# Tyrosine-protein kinase receptor Tie-1 (TIE1) in Homo sapiens

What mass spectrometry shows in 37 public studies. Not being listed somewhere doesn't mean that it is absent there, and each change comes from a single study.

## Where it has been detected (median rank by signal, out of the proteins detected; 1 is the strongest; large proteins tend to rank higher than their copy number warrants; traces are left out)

- blood plasma	#270 of 640 (3 studies, 200 to 780)
- dermal microvascular endothelial cells	#1100 of 6500 (1 study)
- brain endothelial cells	#1400 of 8500 (1 study)
- lung endothelial cells	#1500 of 8500 (1 study)
- kidney endothelial cells	#1600 of 8500 (1 study)
- aortic endothelial cells	#1400 of 6100 (2 studies, 1100 to 1600)
- liver endothelial cells	#1700 of 8400 (1 study)
- endothelial colony forming cells	#1800 of 8300 (1 study)
- endothelial cells	#1300 of 4300 (1 study)
- blood outgrowth endothelial cells	#1900 of 8300 (1 study)
- cardiac endothelial cells	#1900 of 8400 (1 study)
- HUVEC	#1700 of 6300 (4 studies, 1400 to 3300)
- umbilical vein endothelial cells	#1700 of 5900 (3 studies, 1300 to 4000)
- cerebrospinal fluid	#800 of 1200 (1 study)
- brain microvascular endothelial cells	#2100 of 6500 (2 studies, 1100 to 3200)
- coronary artery endothelial cells	#2100 of 4700 (3 studies, 1900 to 3300)
- dermal lymphatic endothelial cells	#2100 of 4600 (1 study)
- placenta barrier model	#4200 of 7000 (1 study)
- liver sinusoidal endothelial cells	#4400 of 6800 (1 study)
- MEG-01 cells	#4800 of 7300 (2 studies, 4400 to 5100)
- EA.hy926 cells	#5000 of 7900 (2 studies, 4500 to 5500)
- iPSC-derived endothelial cells	#4700 of 6700 (1 study)
- HT-1080 cells	#5500 of 8500 (2 studies, 5300 to 5700)

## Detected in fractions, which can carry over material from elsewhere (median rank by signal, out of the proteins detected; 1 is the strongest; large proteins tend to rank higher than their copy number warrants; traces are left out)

- brain microvascular endothelial cells, extracellular vesicles	#110 of 1500 (1 study)
- HUVEC, culture medium	#360 of 3100 (1 study)
- blood plasma, depleted of abundant proteins	#390 of 2600 (2 studies, 320 to 470)
- fibroblasts, culture medium	#370 of 1300 (1 study)

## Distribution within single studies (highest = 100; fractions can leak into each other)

- LC4-1 cells 100, BE-13 cells 80, PEER cells 79, Kasumi-10 cells 68, down to 697 cells 24

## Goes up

- primary human retinal endothelial cells; miR-143 mimic vs scrambled control miRNA: 2.4× (n=4)

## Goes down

- proliferative early-passage human IMR90 lung fibroblasts; Inflachromene (5 days) vs untreated: quantified only in untreated (n=3)
- serum-free culture medium of human MDA-MB-231 breast cancer cells; palbociclib (7 days) vs DMSO: 1.5× (n=3)

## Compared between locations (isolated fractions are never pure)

- Homo sapiens blood plasma; extracellular vesicles vs neat plasma: 2× lower (n=2, technical repeats)
- Homo sapiens; immortalized HCMEC/D3 cells vs primary HBMVEC: 8.5× lower (n=3)